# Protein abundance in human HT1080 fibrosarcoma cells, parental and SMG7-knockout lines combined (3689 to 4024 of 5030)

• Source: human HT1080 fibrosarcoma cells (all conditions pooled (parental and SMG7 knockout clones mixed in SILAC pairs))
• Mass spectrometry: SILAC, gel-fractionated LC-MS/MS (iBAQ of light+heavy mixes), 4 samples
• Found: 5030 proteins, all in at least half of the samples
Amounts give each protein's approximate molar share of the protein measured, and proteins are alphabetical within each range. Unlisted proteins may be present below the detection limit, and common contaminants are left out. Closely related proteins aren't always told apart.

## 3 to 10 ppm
Beta-actin-like protein 2 (ACTBL2); 1-acyl-sn-glycerol-3-phosphate acyltransferase epsilon (AGPAT5); A-kinase anchor protein 8-like (AKAP8L); Dolichyl pyrophosphate Glc1Man9GlcNAc2 alpha-1,3-glucosyltransferase (ALG8); Centrosome-associated protein ALMS1 (ALMS1); Anaphase-promoting complex subunit 1 (ANAPC1); Serine/threonine-protein phosphatase 6 regulatory ankyrin repeat subunit A (ANKRD28); AP-1 complex subunit gamma-like 2 (AP1G2); Amyloid-beta precursor protein (APP); Cotranscriptional regulator ARB2A (ARB2A); ADP-ribosylation factor GTPase-activating protein 2 (ARFGAP2); Rho GTPase-activating protein 35 (ARHGAP35); Rho guanine nucleotide exchange factor 18 (ARHGEF18); ADP-ribosylation factor-like protein 5B (ARL5B); Arginyl-tRNA--protein transferase 1 (ATE1); Plasma membrane calcium-transporting ATPase 3 (ATP2B3); Plasma membrane calcium-transporting ATPase 4 (ATP2B4); Renin receptor (ATP6AP2); ATR-interacting protein (ATRIP).
Breast cancer anti-estrogen resistance protein 3 (BCAR3); TATA-binding protein-associated factor 172 (BTAF1); Protein Njmu-R1 (C17orf75); Soluble calcium-activated nucleotidase 1 (CANT1); Coiled-coil and C2 domain-containing protein 1B (CC2D1B); Coiled-coil domain-containing protein 97 (CCDC97); Cyclin-C (CCNC); Cyclin-H (CCNH); Cadherin-13 (CDH13); Chromodomain Y-like protein (CDYL); Protein CEBPZOS (CEBPZOS); Centrosome-associated protein CEP250 (CEP250); Chloride channel CLIC-like protein 1 (CLCC1); Ceroid-lipofuscinosis neuronal protein 6 (CLN6); CCR4-NOT transcription complex subunit 11 (CNOT11); CCR4-NOT transcription complex subunit 3 (CNOT3); Conserved oligomeric Golgi complex subunit 1 (COG1); Conserved oligomeric Golgi complex subunit 4 (COG4); Conserved oligomeric Golgi complex subunit 7 (COG7).
Ceramide-1-phosphate transfer protein (CPTP); Carnitine O-acetyltransferase (CRAT); Cleavage stimulation factor subunit 2 tau variant (CSTF2T); Pre-mRNA-splicing factor CWC22 homolog (CWC22); Uncharacterized protein CXorf38 (CXorf38); ATP-dependent RNA helicase DDX3Y (DDX3Y); Probable ATP-dependent RNA helicase DDX52 (DDX52); DENN domain-containing protein 10 (DENND10/DENND10P1); Pre-mRNA-splicing factor ATP-dependent RNA helicase PRP16 (DHX38); DnaJ homolog subfamily C member 15 (DNAJC15); DNL-type zinc finger protein (DNLZ); Diphthine--ammonia ligase (DPH6); Protein C-mannosyl-transferase DPY19L1 (DPY19L1); Protein ecdysoneless homolog (ECD); Egl nine homolog 1 (EGLN1); EH domain-binding protein 1-like protein 1 (EHBP1L1); Eukaryotic translation initiation factor 1A, Y-chromosomal (EIF1AY); Elongator complex protein 6 (ELP6); BRCA2-interacting transcriptional repressor EMSY (EMSY).
Ectonucleotide pyrophosphatase/phosphodiesterase family member 1 (ENPP1); ELKS/Rab6-interacting/CAST family member 1 (ERC1); DNA excision repair protein ERCC-1 (ERCC1); Protein C-ets-1 (ETS1); Exocyst complex component 6B (EXOC6B); Protein FAM241B (FAM241B); Protein FAM32A (FAM32A); Tumor necrosis factor receptor superfamily member 6 (FAS); FAST kinase domain-containing protein 5, mitochondrial (FASTKD5); F-box only protein 17 (FBXO17); Fibroblast growth factor 2 (FGF2); Folliculin (FLCN); Fibronectin (FN1); Cyclin-G-associated kinase (GAK); Polypeptide N-acetylgalactosaminyltransferase 6 (GALNT6); Glutamyl-tRNA(Gln) amidotransferase subunit B, mitochondrial (GATB); Glutamyl-tRNA(Gln) amidotransferase subunit C, mitochondrial (GATC); FAD-linked sulfhydryl oxidase ALR (GFER); Golgi-associated plant pathogenesis-related protein 1 (GLIPR2).
Golgin subfamily A member 2 (GOLGA2); Golgi-associated PDZ and coiled-coil motif-containing protein (GOPC); G patch domain-containing protein 4 (GPATCH4); General transcription factor 3C polypeptide 4 (GTF3C4); HCLS1-associated protein X-1 (HAX1); HEAT repeat-containing protein 5B (HEATR5B); Heat shock factor protein 1 (HSF1); Putative heat shock protein HSP 90-beta 4 (HSP90AB4P); Heat shock protein beta-8 (HSPB8); Inhibitor of nuclear factor kappa-B kinase subunit beta (IKBKB); Phosphatidylinositol 3,4,5-trisphosphate 5-phosphatase 2 (INPPL1); Integrator complex subunit 11 (INTS11); Integrator complex subunit 13 (INTS13); Integrator complex subunit 9 (INTS9); Importin-8 (IPO8); Probable E3 ubiquitin-protein ligase IRF2BPL (IRF2BPL); Iron-sulfur cluster assembly 2 homolog, mitochondrial (ISCA2); Protein IWS1 homolog (IWS1); Kinesin-like protein KIF2C (KIF2C).
Leukocyte receptor cluster member 1 (LENG1); Legumain (LGMN); DNA ligase 1 (LIG1); Lysyl oxidase homolog 2 (LOXL2); Lysophospholipid acyltransferase LPCAT4 (LPCAT4); Microtubule-actin cross-linking factor 1, isoforms 1/2/3/4/5 (MACF1); Mitochondrial assembly of ribosomal large subunit protein 1 (MALSU1); Mitogen-activated protein kinase kinase kinase 20 (MAP3K20); Mediator of DNA damage checkpoint protein 1 (MDC1); Chromatin modification-related protein MEAF6 (MEAF6); Enoyl-[acyl-carrier-protein] reductase, mitochondrial (MECR); Mediator of RNA polymerase II transcription subunit 15 (MED15); Mediator of RNA polymerase II transcription subunit 29 (MED29); Mediator of RNA polymerase II transcription subunit 30 (MED30); Myocyte-specific enhancer factor 2D (MEF2D); 7SK snRNA methylphosphate capping enzyme (MEPCE); Calcium uptake protein 1, mitochondrial (MICU1); Calcium uptake protein 2, mitochondrial (MICU2); MIT domain-containing protein 1 (MITD1).
Protein ENL (MLLT1); Target of rapamycin complex subunit LST8 (MLST8); Adenylyltransferase and sulfurtransferase MOCS3 (MOCS3); Mortality factor 4-like protein 2 (MORF4L2); Translation initiation factor IF-3, mitochondrial (MTIF3); Myotubularin-related protein 9 (MTMR9); Poly(A) RNA polymerase, mitochondrial (MTPAP); Myelin expression factor 2 (MYEF2); Unconventional myosin-Ie (MYO1E); N-alpha-acetyltransferase 40 (NAA40); Nucleus accumbens-associated protein 1 (NACC1); N-acylneuraminate-9-phosphatase (NANP); NBAS subunit of NRZ tethering complex (NBAS); Nuclear cap-binding protein subunit 3 (NCBP3); NCK-interacting protein with SH3 domain (NCKIPSD); Protein arginine methyltransferase NDUFAF7, mitochondrial (NDUFAF7); Nectin-3 (NECTIN3); Ribosome quality control complex subunit NEMF (NEMF); Neurofibromin (NF1).
N-myc-interactor (NMI); Nicotinamide/nicotinic acid mononucleotide adenylyltransferase 1 (NMNAT1); Nitric oxide-associated protein 1 (NOA1); Nucleolar protein 14 (NOP14); Nucleolar protein 9 (NOP9); Glucocorticoid receptor (NR3C1); Nuclear respiratory factor 1 (NRF1); Nuclear speckle splicing regulatory protein 1 (NSRP1); Protein N-terminal glutamine amidohydrolase (NTAQ1); Kinetochore protein Nuf2 (NUF2); ADP-ribose glycohydrolase OARD1 (OARD1); Origin recognition complex subunit 3 (ORC3); Protein kinase C and casein kinase substrate in neurons protein 3 (PACSIN3); Serine/threonine-protein kinase PAK 1 (PAK1); Propionyl-CoA carboxylase alpha chain, mitochondrial (PCCA); 3-phosphoinositide-dependent protein kinase 1 (PDPK1/PDPK2P); Peroxisomal biogenesis factor 3 (PEX3); 6-phosphofructo-2-kinase/fructose-2,6-bisphosphatase 4 (PFKFB4); Pleckstrin homology-like domain family A member 1 (PHLDA1).
Phosphatidylinositol 4-kinase alpha (PI4KA); Type 1 phosphatidylinositol 4,5-bisphosphate 4-phosphatase (PIP4P1); Urokinase-type plasminogen activator (PLAU); Pleckstrin homology domain-containing family O member 2 (PLEKHO2); Serine/threonine-protein kinase PLK1 (PLK1); DNA polymerase alpha subunit B (POLA2); DNA-directed RNA polymerase I subunit RPA2 (POLR1B); DNA-directed RNA polymerase III subunit RPC3 (POLR3C); DNA-directed RNA polymerase, mitochondrial (POLRMT); Protoporphyrinogen oxidase (PPOX); Serine/threonine-protein phosphatase 4 regulatory subunit 1 (PPP4R1); Prolyl endopeptidase-like (PREPL); DNA primase small subunit (PRIM1); Pre-mRNA-splicing factor 38B (PRPF38B); Phosphatidylserine synthase 1 (PTDSS1); Prostaglandin reductase 3 (PTGR3); Receptor-type tyrosine-protein phosphatase epsilon (PTPRE); PX domain-containing protein kinase-like protein (PXK); Uncharacterized protein FLJ45252 (Q6ZSR9).
Rab-like protein 2B (RABL2B/RABL2A); Rab-like protein 6 (RABL6); Ran-binding protein 9 (RANBP9); Ran guanine nucleotide release factor (RANGRF); RNA-binding protein 10 (RBM10); RNA-binding protein 26 (RBM26); RNA binding motif protein, X-linked-like-1 (RBMXL1); REST corepressor 1 (RCOR1/RCOR3); Riboflavin kinase (RFK); DNA-binding protein RFX5 (RFX5); Serine/threonine-protein kinase RIO1 (RIOK1); Receptor-interacting serine/threonine-protein kinase 1 (RIPK1); Ribonuclease H1 (RNASEH1); Ribonuclease T2 (RNASET2); mRNA-capping enzyme (RNGTT); Protein XRP2 (RP2); Ribosomal protein uL24-like (RPL26L1); Ribonuclease P protein subunit p38 (RPP38); Ribonuclease P protein subunit p40 (RPP40).
Protein transport protein Sec24A (SEC24A); Protein transport protein Sec24B (SEC24B); Thioredoxin reductase-like selenoprotein T (SELENOT); Sharpin (SHARPIN); E3 ubiquitin-protein ligase SHPRH (SHPRH); Solute carrier family 25 member 32 (SLC25A32); Choline transporter-like protein 1 (SLC44A1); SWI/SNF-related matrix-associated actin-dependent regulator of chromatin subfamily D member 1 (SMARCD1); Smoothelin (SMTN); Beta-1-syntrophin (SNTB1); Sorting nexin-24 (SNX24); Sorting nexin-4 (SNX4); Sorting nexin-9 (SNX9); Transcription factor SOX-9 (SOX9); Spindlin-1 (SPIN1); Serine racemase (SRR); Protein SSXT (SS18); SURP and G-patch domain-containing protein 2 (SUGP2); Polycomb protein SUZ12 (SUZ12).
Synaptojanin-2 (SYNJ2); Phosphatidate cytidylyltransferase, mitochondrial (TAMM41); TBC1 domain family member 10B (TBC1D10B); TBC1 domain family member 22A (TBC1D22A); TBC1 domain family member 23 (TBC1D23); Serine/threonine-protein kinase TBK1 (TBK1); Transcriptional enhancer factor TEF-1 (TEAD1/TEAD4/TEAD3/…); tRNA (32-2'-O)-methyltransferase regulator THADA (THADA); Thrombospondin-1 (THBS1); Metalloproteinase inhibitor 2 (TIMP2); Serine/threonine-protein kinase tousled-like 2 (TLK2); Transmembrane 9 superfamily member 1 (TM9SF1); Transmembrane protein 192 (TMEM192); Transmembrane protein 245 (TMEM245); Tumor necrosis factor receptor superfamily member 10B (TNFRSF10B); Mitochondrial import receptor subunit TOM6 homolog (TOMM6); Targeting protein for Xklp2 (TPX2); Triple functional domain protein (TRIO); TRIO and F-actin-binding protein (TRIOBP).
Transcription termination factor 2 (TTF2); Gamma-tubulin complex component 3 (TUBGCP3); Thioredoxin domain-containing protein 15 (TXNDC15); Thioredoxin-like protein 4A (TXNL4A); Uveal autoantigen with coiled-coil domains and ankyrin repeats (UACA); Ubiquitin-associated domain-containing protein 2 (UBAC2); Ubiquitin-associated protein 2 (UBAP2); NEDD8-conjugating enzyme UBE2F (UBE2F); Ubiquitin-conjugating enzyme E2 J1 (UBE2J1); Ubiquitin-conjugating enzyme E2 J2 (UBE2J2); Ubiquitin-conjugating enzyme E2 Q1 (UBE2Q1); Protein unc-119 homolog A (UNC119); Ubiquitin carboxyl-terminal hydrolase 3 (USP3); Ubiquitin carboxyl-terminal hydrolase 47 (USP47); Vesicle-associated membrane protein 2 (VAMP2); Protein virilizer homolog (VIRMA); WASH complex subunit 5 (WASHC5); WD repeat and HMG-box DNA-binding protein 1 (WDHD1); WD repeat-containing protein 11 (WDR11).
Zinc finger CCCH domain-containing protein 14 (ZC3H14); Zinc finger CCCH domain-containing protein 18 (ZC3H18); AN1-type zinc finger protein 6 (ZFAND6); Zinc finger MIZ domain-containing protein 1 (ZMIZ1); Zinc finger protein 384 (ZNF384/ZNF362); E3 ubiquitin-protein ligase ZNF598 (ZNF598); Zinc finger protein 687 (ZNF687).

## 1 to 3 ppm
Actin-binding LIM protein 3 (ABLIM3); ATPase family gene 2 protein homolog B (AFG2B); RAC-gamma serine/threonine-protein kinase (AKT3); Cytosolic 10-formyltetrahydrofolate dehydrogenase (ALDH1L1); Dol-P-Man:Man(5)GlcNAc(2)-PP-Dol alpha-1,3-mannosyltransferase (ALG3); RNA demethylase ALKBH5 (ALKBH5); Amphoterin-induced protein 2 (AMIGO2); AP-4 complex subunit sigma-1 (AP4S1); Armadillo-like helical domain-containing protein 3 (ARMH3); Calcium-transporting ATPase type 2C member 1 (ATP2C1); BLOC-1-related complex subunit 6 (BORCS6); Uncharacterized protein C14orf119 (C14orf119); Caspase-6 (CASP6); Coiled-coil and C2 domain-containing protein 1A (CC2D1A); Cyclin-T1 (CCNT1); Major centromere autoantigen B (CENPB); Craniofacial development protein 1 (CFDP1); Charged multivesicular body protein 7 (CHMP7); Dual specificity protein kinase CLK3 (CLK3); Cytochrome c oxidase assembly protein COX19 (COX19).
RNA polymerase-associated protein CTR9 homolog (CTR9); Desumoylating isopeptidase 1 (DESI1); Probable ATP-dependent RNA helicase DHX37 (DHX37); Acyl-CoA (8-3)-desaturase (FADS1); Protein FAM118B (FAM118B); FUN14 domain-containing protein 2 (FUNDC2); UAP56-interacting factor (FYTTD1); Glutamate--cysteine ligase catalytic subunit (GCLC); Gem-associated protein 4 (GEMIN4); ARF GTPase-activating protein GIT1 (GIT1); Transcription initiation factor IIA subunit 2 (GTF2A2/ANKRD11); Transcription initiation factor IIB (GTF2B); General transcription factor IIH subunit 4 (GTF2H4); Heat shock 70 kDa protein 4L (HSPA4L); Integrator complex subunit 14 (INTS14); Histone acetyltransferase KAT7 (KAT7); Voltage-gated delayed rectifier potassium channel KCNH4 (KCNH4); Chromosome-associated kinesin KIF4A (KIF4A); Kinesin light chain 2 (KLC2); Kynurenine--oxoglutarate transaminase 3 (KYAT3).
RNA polymerase-associated protein LEO1 (LEO1); Lethal(2) giant larvae protein homolog 1 (LLGL1); Leucine-rich repeat-containing protein 57 (LRRC57); Mediator of RNA polymerase II transcription subunit 23 (MED23); N(6)-adenosine-methyltransferase non-catalytic subunit METTL14 (METTL14); Mitofusin-1 (MFN1); MIF4G domain-containing protein (MIF4GD); Mitotic-spindle organizing protein 1 (MZT1); N-alpha-acetyltransferase 80 (NAA80); NEDD4 family-interacting protein 1 (NDFIP1); NADPH-dependent diflavin oxidoreductase 1 (NDOR1); 2-oxoglutarate and iron-dependent oxygenase domain-containing protein 3 (OGFOD3); Origin recognition complex subunit 2 (ORC2); Protein mono-ADP-ribosyltransferase PARP14 (PARP14); Phosducin-like protein (PDCL); PDZ and LIM domain protein 3 (PDLIM3); p53 and DNA damage-regulated protein 1 (PDRG1); Phosphatidylinositol 3-kinase regulatory subunit beta (PIK3R2); Plastin-1 (PLS1); Transcriptional regulator QRICH1 (QRICH1).
Ras-related protein Rab-12 (RAB12); Rac GTPase-activating protein 1 (RACGAP1); Ankycorbin (RAI14); RNA-binding protein 15 (RBM15); Pseudouridylate synthase RPUSD2 (RPUSD2); Sterile alpha motif domain-containing protein 9 (SAMD9); Protein SCAF11 (SCAF11); N-terminal kinase-like protein (SCYL1); Mitochondrial S-adenosylmethionine carrier protein (SLC25A26); Serine/threonine-protein kinase SMG1 (SMG1); Suppressor of tumorigenicity 7 protein (ST7); Syntaxin-16 (STX16); SURP and G-patch domain-containing protein 1 (SUGP1); TRPM8 channel-associated factor 1 (TCAF1); E3 ubiquitin-protein ligase TRIM56 (TRIM56); Transformation/transcription domain-associated protein (TRRAP); Gamma-tubulin complex component 4 (TUBGCP4); Ubiquitin carboxyl-terminal hydrolase 11 (USP11); Vacuolar protein sorting-associated protein 37A (VPS37A); Xylulose kinase (XYLB).
Splicing factor YJU2 (YJU2); AN1-type zinc finger protein 3 (ZFAND3).